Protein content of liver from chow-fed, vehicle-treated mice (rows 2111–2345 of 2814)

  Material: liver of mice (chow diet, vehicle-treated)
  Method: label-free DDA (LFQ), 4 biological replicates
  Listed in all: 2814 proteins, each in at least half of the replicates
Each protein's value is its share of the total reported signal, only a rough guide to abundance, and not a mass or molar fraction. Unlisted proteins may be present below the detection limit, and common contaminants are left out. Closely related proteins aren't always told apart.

| Rank | Symbol | Name | Abundance (ppm) |
| --- | --- | --- | --- |
| 2111 | Dnttip2 | Deoxynucleotidyltransferase terminal-interacting protein 2 | 24 |
| 2112 | Ecpas | Proteasome adapter and scaffold protein ECM29 | 24 |
| 2113 | Abcc3 | ATP-binding cassette sub-family C member 3 | 24 |
| 2114 | Nudcd2 | NudC domain-containing protein 2 | 24 |
| 2115 | Capns1 | Calpain small subunit 1 | 24 |
| 2116 | Anxa1 | Annexin A1 | 24 |
| 2117 | Tsg101 | Tumor susceptibility gene 101 protein | 24 |
| 2118 | Usp47 | Ubiquitin carboxyl-terminal hydrolase 47 | 24 |
| 2119 | Col6a5 | Collagen alpha-5(VI) chain | 24 |
| 2120 | Spta1 | Spectrin alpha chain, erythrocytic 1 | 24 |
| 2121 | Ube2g1 | Ubiquitin-conjugating enzyme E2 G1 | 24 |
| 2122 | S100a6 | Protein S100-A6 | 24 |
| 2123 | Rpl22l1 | Ribosomal protein eL22-like 1 | 24 |
| 2124 | Nmral1 | NmrA-like family domain-containing protein 1 | 24 |
| 2125 | Mrps17 | Small ribosomal subunit protein uS17m | 24 |
| 2126 | Mrps15 | Small ribosomal subunit protein uS15m | 24 |
| 2127 | C2cd2 | C2 domain-containing protein 2 | 23 |
| 2128 | Sypl1 | Synaptophysin-like protein 1 | 23 |
| 2129 | Clec4f | C-type lectin domain family 4 member F | 23 |
| 2130 | Tpd52 | Tumor protein D52 | 23 |
| 2131 | Atxn2l | Ataxin-2-like protein | 23 |
| 2132 | Acacb | Acetyl-CoA carboxylase 2 | 23 |
| 2133 | Col4a2 | Collagen alpha-2(IV) chain | 23 |
| 2134 | Ghitm | Growth hormone-inducible transmembrane protein | 23 |
| 2135 | Csrp2 | Cysteine and glycine-rich protein 2 | 23 |
| 2136 | Acot8 | Acyl-coenzyme A thioesterase 8 | 23 |
| 2137 | Myo6 | Unconventional myosin-VI | 23 |
| 2138 | Rnps1 | RNA-binding protein with serine-rich domain 1 | 23 |
| 2139 | Bola3 | BolA-like protein 3 | 23 |
| 2140 | Drg1 | Developmentally-regulated GTP-binding protein 1 | 23 |
| 2141 | Irf3 | Interferon regulatory factor 3 | 23 |
| 2142 | Apoa5 | Apolipoprotein A-V | 23 |
| 2143 | Ndrg1 | Protein NDRG1 | 23 |
| 2144 | Pak2 | Serine/threonine-protein kinase PAK 2 | 23 |
| 2145 | Clmn | Calmin | 23 |
| 2146 | Impdh2 | Inosine-5'-monophosphate dehydrogenase 2 | 23 |
| 2147 | Lamtor5 | Ragulator complex protein LAMTOR5 | 23 |
| 2148 | Sugt1 | Protein SGT1 homolog | 23 |
| 2149 | Rbm39 | RNA-binding protein 39 | 23 |
| 2150 | Itih3 | Inter-alpha-trypsin inhibitor heavy chain H3 | 23 |
| 2151 | Dctn1 | Dynactin subunit 1 | 23 |
| 2152 | Farp2 | FERM, ARHGEF and pleckstrin domain-containing protein 2 | 23 |
| 2153 | Acin1 | Apoptotic chromatin condensation inducer in the nucleus | 23 |
| 2154 | Rab5a | Ras-related protein Rab-5A | 22 |
| 2155 | Abi1/Abi2 | Abl interactor 1 | 22 |
| 2156 | Ppp6c | Serine/threonine-protein phosphatase 6 catalytic subunit | 22 |
| 2157 | Mpdu1 | Mannose-P-dolichol utilization defect 1 protein | 22 |
| 2158 | Mrps9 | Small ribosomal subunit protein uS9m | 22 |
| 2159 | Tjp1 | Tight junction protein 1 | 22 |
| 2160 | Tmem120a | Transmembrane protein 120A | 22 |
| 2161 | Bid | BH3-interacting domain death agonist | 22 |
| 2162 | Cldn3 | Claudin-3 | 22 |
| 2163 | Vnn1 | Pantetheinase | 22 |
| 2164 | Creld2 | Protein disulfide isomerase Creld2 | 22 |
| 2165 | Grb2 | Growth factor receptor-bound protein 2 | 22 |
| 2166 | Zbtb8os | Protein archease | 22 |
| 2167 | Afdn | Afadin | 22 |
| 2168 | Mrps33 | Small ribosomal subunit protein mS33 | 22 |
| 2169 | Top2b | DNA topoisomerase 2-beta | 22 |
| 2170 | Sptb | Spectrin beta chain, erythrocytic | 22 |
| 2171 | Atp5if1 | ATPase inhibitor, mitochondrial | 22 |
| 2172 | Mfn2 | Mitofusin-2 | 22 |
| 2173 | Crkl | Crk-like protein | 22 |
| 2174 | Dpy19l1 | Protein C-mannosyl-transferase DPY19L1 | 22 |
| 2175 | Ilf3 | Interleukin enhancer-binding factor 3 | 22 |
| 2176 | Mapk9 | Mitogen-activated protein kinase 9 | 22 |
| 2177 | Rhot2 | Mitochondrial Rho GTPase 2 | 22 |
| 2178 | Cask | Peripheral plasma membrane protein CASK | 22 |
| 2179 | Cul1 | Cullin-1 | 22 |
| 2180 | Pla2g15 | Lysosomal phospholipase A and acyltransferase | 22 |
| 2181 | Adpgk | ADP-dependent glucokinase | 22 |
| 2182 | Saa4 | Serum amyloid A-4 protein | 22 |
| 2183 | Mmaa | Methylmalonic aciduria type A homolog, mitochondrial | 22 |
| 2184 | Yme1l1 | ATP-dependent zinc metalloprotease YME1L1 | 22 |
| 2185 | Rhog | Rho-related GTP-binding protein RhoG | 22 |
| 2186 | Numb | Protein numb homolog | 22 |
| 2187 | Mindy1 | Ubiquitin carboxyl-terminal hydrolase MINDY-1 | 22 |
| 2188 | Adss2 | Adenylosuccinate synthetase isozyme 2 | 22 |
| 2189 | Mrpl17 | Large ribosomal subunit protein bL17m | 22 |
| 2190 | Safb | Scaffold attachment factor B1 | 21 |
| 2191 | Eef1e1 | Eukaryotic translation elongation factor 1 epsilon-1 | 21 |
| 2192 | Cpsf6 | Cleavage and polyadenylation specificity factor subunit 6 | 21 |
| 2193 | Sgta | Small glutamine-rich tetratricopeptide repeat-containing protein alpha | 21 |
| 2194 | Mrpl37 | Large ribosomal subunit protein mL37 | 21 |
| 2195 | Brcc3 | Lys-63-specific deubiquitinase BRCC36 | 21 |
| 2196 | Gns | N-acetylglucosamine-6-sulfatase | 21 |
| 2197 | Mrpl28 | Large ribosomal subunit protein bL28m | 21 |
| 2198 | Mecp2 | Methyl-CpG-binding protein 2 | 21 |
| 2199 | Lclat1 | Lysocardiolipin acyltransferase 1 | 21 |
| 2200 | Lgals3 | Galectin-3 | 21 |
| 2201 | Commd3 | COMM domain-containing protein 3 | 21 |
| 2202 | Gpld1 | Phosphatidylinositol-glycan-specific phospholipase D | 21 |
| 2203 | Hnrnpul1 | Heterogeneous nuclear ribonucleoprotein U-like protein 1 | 21 |
| 2204 | Gar1 | H/ACA ribonucleoprotein complex subunit 1 | 21 |
| 2205 | Ndufaf2 | NADH dehydrogenase [ubiquinone] 1 alpha subcomplex assembly factor 2 | 21 |
| 2206 | Dlg1 | Disks large homolog 1 | 21 |
| 2207 | Gsdmd | Gasdermin-D | 21 |
| 2208 | Arhgef12 | Rho guanine nucleotide exchange factor 12 | 21 |
| 2209 | Smap1 | Stromal membrane-associated protein 1 | 21 |
| 2210 | Myo1a | Unconventional myosin-Ia | 21 |
| 2211 | Mocs2 | Molybdopterin synthase sulfur carrier subunit | 21 |
| 2212 | Cd2ap | CD2-associated protein | 21 |
| 2213 | Fkbp11 | Peptidyl-prolyl cis-trans isomerase FKBP11 | 21 |
| 2214 | Xpnpep1 | Xaa-Pro aminopeptidase 1 | 21 |
| 2215 | Ccar1 | Cell division cycle and apoptosis regulator protein 1 | 21 |
| 2216 | Kctd12 | BTB/POZ domain-containing protein KCTD12 | 21 |
| 2217 | Tpr | Nucleoprotein TPR | 21 |
| 2218 | Chmp4b | Charged multivesicular body protein 4b | 21 |
| 2219 | Dnajc25 | DnaJ homolog subfamily C member 25 | 21 |
| 2220 | Aarsd1 | Alanyl-tRNA editing protein Aarsd1 | 21 |
| 2221 | Mrpl13 | Large ribosomal subunit protein uL13m | 21 |
| 2222 | Ube2m | NEDD8-conjugating enzyme Ubc12 | 21 |
| 2223 | Col14a1 | Collagen alpha-1(XIV) chain | 21 |
| 2224 | Serpina3m | Serine protease inhibitor A3M | 21 |
| 2225 | Srp9 | Signal recognition particle 9 kDa protein | 21 |
| 2226 | Nup155 | Nuclear pore complex protein Nup155 | 21 |
| 2227 | F11r | Junctional adhesion molecule A | 21 |
| 2228 | Dcaf11 | DDB1- and CUL4-associated factor 11 | 21 |
| 2229 | Iqgap1 | Ras GTPase-activating-like protein IQGAP1 | 20 |
| 2230 | Pts | 6-pyruvoyl tetrahydrobiopterin synthase | 20 |
| 2231 | Ncstn | Nicastrin | 20 |
| 2232 | Sec23b | Protein transport protein Sec23B | 20 |
| 2233 | Ist1 | IST1 homolog | 20 |
| 2234 | Bclaf1 | Bcl-2-associated transcription factor 1 | 20 |
| 2235 | Mrps14 | Small ribosomal subunit protein uS14m | 20 |
| 2236 | Uchl5 | Ubiquitin carboxyl-terminal hydrolase isozyme L5 | 20 |
| 2237 | Dcakd | Dephospho-CoA kinase domain-containing protein | 20 |
| 2238 | Mrps5 | Small ribosomal subunit protein uS5m | 20 |
| 2239 | Syap1 | Synapse-associated protein 1 | 20 |
| 2240 | Ddx46 | Probable ATP-dependent RNA helicase DDX46 | 20 |
| 2241 | Acbd3 | Golgi resident protein GCP60 | 20 |
| 2242 | Mrpl4 | Large ribosomal subunit protein uL4m | 20 |
| 2243 | Cyp4b1 | Cytochrome P450 4B1 | 20 |
| 2244 | Deptor | DEP domain-containing mTOR-interacting protein | 20 |
| 2245 | Rock1 | Rho-associated protein kinase 1 | 20 |
| 2246 | Tango2 | Transport and Golgi organization 2 homolog | 20 |
| 2247 | Hspa4l | Heat shock 70 kDa protein 4L | 20 |
| 2248 | Rsl1d1 | Ribosomal L1 domain-containing protein 1 | 20 |
| 2249 | Nudt2 | Bis(5'-nucleosyl)-tetraphosphatase [asymmetrical] | 20 |
| 2250 | Dmd | Dystrophin | 20 |
| 2251 | Cox20 | Cytochrome c oxidase assembly protein COX20, mitochondrial | 20 |
| 2252 | Mrpl40 | Large ribosomal subunit protein mL40 | 20 |
| 2253 | Cul2 | Cullin-2 | 20 |
| 2254 | Serpina10 | Protein Z-dependent protease inhibitor | 20 |
| 2255 | Dcn | Decorin | 20 |
| 2256 | Stab2 | Stabilin-2 | 20 |
| 2257 | Fam114a2 | Protein FAM114A2 | 20 |
| 2258 | Atp6v1f | V-type proton ATPase subunit F | 20 |
| 2259 | Taok3 | Serine/threonine-protein kinase TAO3 | 19 |
| 2260 | Stxbp3 | Syntaxin-binding protein 3 | 19 |
| 2261 | Hint3 | Adenosine 5'-monophosphoramidase HINT3 | 19 |
| 2262 | Pla2g12b | Group XIIB secretory phospholipase A2-like protein | 19 |
| 2263 | Rab32 | Ras-related protein Rab-32 | 19 |
| 2264 | Mapk3 | Mitogen-activated protein kinase 3 | 19 |
| 2265 | Eif4g2 | Eukaryotic translation initiation factor 4 gamma 2 | 19 |
| 2266 | Msmo1 | Methylsterol monooxygenase 1 | 19 |
| 2267 | Fgl1 | Fibrinogen-like protein 1 | 19 |
| 2268 | Lamtor3 | Ragulator complex protein LAMTOR3 | 19 |
| 2269 | Ccdc51 | Mitochondrial potassium channel | 19 |
| 2270 | Luc7l3 | Luc7-like protein 3 | 19 |
| 2271 | Diaph1 | Protein diaphanous homolog 1 | 19 |
| 2272 | Bcs1l | Mitochondrial chaperone BCS1 | 19 |
| 2273 | Nln | Neurolysin, mitochondrial | 19 |
| 2274 | Sdc4 | Syndecan-4 | 19 |
| 2275 | Sc5d | Lathosterol oxidase | 19 |
| 2276 | Arfgef1 | Brefeldin A-inhibited guanine nucleotide-exchange protein 1 | 19 |
| 2277 | Dusp23 | Dual specificity protein phosphatase 23 | 19 |
| 2278 | Eif4ebp2 | Eukaryotic translation initiation factor 4E-binding protein 2 | 19 |
| 2279 | C5 | Complement C5 | 19 |
| 2280 | Marcks | Myristoylated alanine-rich C-kinase substrate | 19 |
| 2281 | Zbtb20 | Zinc finger and BTB domain-containing protein 20 | 19 |
| 2282 | Ndufaf1 | Complex I intermediate-associated protein 30, mitochondrial | 19 |
| 2283 | Jchain | Immunoglobulin J chain | 19 |
| 2284 | Plbd2 | Putative phospholipase B-like 2 | 19 |
| 2285 | Nrdc | Nardilysin | 19 |
| 2286 | Ciapin1 | Anamorsin | 19 |
| 2287 | Lsm6 | U6 snRNA-associated Sm-like protein LSm6 | 19 |
| 2288 | Rigi | Antiviral innate immune response receptor RIG-I | 19 |
| 2289 | Ogfr | Opioid growth factor receptor | 19 |
| 2290 | Slc25a25 | Mitochondrial adenyl nucleotide antiporter SLC25A25 | 18 |
| 2291 | Ca14 | Carbonic anhydrase 14 | 18 |
| 2292 | Xpnpep3 | Xaa-Pro aminopeptidase 3 | 18 |
| 2293 | Dctn4 | Dynactin subunit 4 | 18 |
| 2294 | Odr4 | Protein odr-4 homolog | 18 |
| 2295 | Rufy1 | RUN and FYVE domain-containing protein 1 | 18 |
| 2296 | Nfia | Nuclear factor 1 A-type | 18 |
| 2297 | Ubr4 | E3 ubiquitin-protein ligase UBR4 | 18 |
| 2298 | Mrpl11 | Large ribosomal subunit protein uL11m | 18 |
| 2299 | Eva1a | Protein eva-1 homolog A | 18 |
| 2300 | Aifm2 | Ferroptosis suppressor protein 1 | 18 |
| 2301 | Mocos | Molybdenum cofactor sulfurase | 18 |
| 2302 | Tmx3 | Protein disulfide-isomerase TMX3 | 18 |
| 2303 | Abcb10 | ATP-binding cassette sub-family B member 10, mitochondrial | 18 |
| 2304 | Trim25 | E3 ubiquitin/ISG15 ligase TRIM25 | 18 |
| 2305 | Drg2 | Developmentally-regulated GTP-binding protein 2 | 18 |
| 2306 | Septin10 | Septin-10 | 18 |
| 2307 | Grb14 | Growth factor receptor-bound protein 14 | 18 |
| 2308 | Psip1 | PC4 and SFRS1-interacting protein | 18 |
| 2309 | Pgm2 | Phosphopentomutase | 18 |
| 2310 | Cdc42bpb | Serine/threonine-protein kinase MRCK beta | 18 |
| 2311 | Mrpl24 | Large ribosomal subunit protein uL24m | 18 |
| 2312 | Slc16a10 | Monocarboxylate transporter 10 | 18 |
| 2313 | Arhgap1 | Rho GTPase-activating protein 1 | 18 |
| 2314 | Tbc1d15 | TBC1 domain family member 15 | 18 |
| 2315 | Os9 | Protein OS-9 | 18 |
| 2316 | Nfib | Nuclear factor 1 B-type | 18 |
| 2317 | Cbx3 | Chromobox protein homolog 3 | 18 |
| 2318 | Epb41l2 | Band 4.1-like protein 2 | 18 |
| 2319 | Rbks | Ribokinase | 18 |
| 2320 | Cutc | Copper homeostasis protein cutC homolog | 18 |
| 2321 | Agt | Angiotensinogen | 18 |
| 2322 | Psmg1 | Proteasome assembly chaperone 1 | 18 |
| 2323 | Slc25a23 | Mitochondrial adenyl nucleotide antiporter SLC25A23 | 18 |
| 2324 | Sap18 | Histone deacetylase complex subunit SAP18 | 18 |
| 2325 | Nae1 | NEDD8-activating enzyme E1 regulatory subunit | 18 |
| 2326 | Phkg2 | Phosphorylase b kinase gamma catalytic chain, liver/testis isoform | 18 |
| 2327 | Serpina6 | Corticosteroid-binding globulin | 18 |
| 2328 | Gas2 | Growth arrest-specific protein 2 | 18 |
| 2329 | Tjp2 | Tight junction protein 2 | 17 |
| 2330 | Hdac1 | Histone deacetylase 1 | 17 |
| 2331 | Mrpl58 | Large ribosomal subunit protein mL62 | 17 |
| 2332 | Ero1a | ERO1-like protein alpha | 17 |
| 2333 | Yif1a | Protein YIF1A | 17 |
| 2334 | Des | Desmin | 17 |
| 2335 | Mrpl20 | Large ribosomal subunit protein bL20m | 17 |
| 2336 | Parp1 | Poly [ADP-ribose] polymerase 1 | 17 |
| 2337 | Mtif2 | Translation initiation factor IF-2, mitochondrial | 17 |
| 2338 | Sh3bgrl3 | SH3 domain-binding glutamic acid-rich-like protein 3 | 17 |
| 2339 | Mrps7 | Small ribosomal subunit protein uS7m | 17 |
| 2340 | Kif1b/Kif1c/Kif1a | Kinesin-like protein KIF1B | 17 |
| 2341 | Tbrg4 | FAST kinase domain-containing protein 4 | 17 |
| 2342 | Nckap1 | Nck-associated protein 1 | 17 |
| 2343 | Clptm1 | Putative lipid scramblase CLPTM1 | 17 |
| 2344 | Eif2b5 | Translation initiation factor eIF2B subunit epsilon | 17 |
| 2345 | Ca8 | Carbonic anhydrase-related protein | 17 |